Heterogeneous nuclear ribonucleoprotein D like (HNRNPDL) in Bos taurus

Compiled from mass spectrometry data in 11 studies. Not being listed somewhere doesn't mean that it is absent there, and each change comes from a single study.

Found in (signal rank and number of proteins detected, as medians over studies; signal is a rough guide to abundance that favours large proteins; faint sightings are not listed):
* testis [#190 of 4400 (1 study)]
* granulosa cells [#270 of 4100 (1 study)]
* myoblasts [#310 of 4800 (1 study)]
* anterior pituitary [#930 of 3800 (1 study)]
* corpus luteum [#660 of 1700 (1 study)]
* blastocyst [#830 of 2000 (1 study)]
* MDBK cells [#1400 of 3100 (1 study)]
* MDBK cells (Bos taurus with Caprine alphaherpesvirus 1) [#1500 of 3100 (1 study)]
* kidney [#2800 of 5200 (1 study)]
* arcuate nucleus [#2600 of 4300 (1 study)]

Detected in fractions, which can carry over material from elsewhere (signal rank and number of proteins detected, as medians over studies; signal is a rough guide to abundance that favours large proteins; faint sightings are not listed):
* endometrium, decellularized extracellular matrix [#540 of 1900 (1 study)]
* ovarian cortex, decellularized extracellular matrix [#540 of 1900 (1 study)]
* ovarian medulla, decellularized extracellular matrix [#630 of 2200 (1 study)]

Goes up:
* pools of 4 in vivo-developed embryos from Holstein donor cows; blastocyst vs 8-12 cell stage: 7.6x (n=4)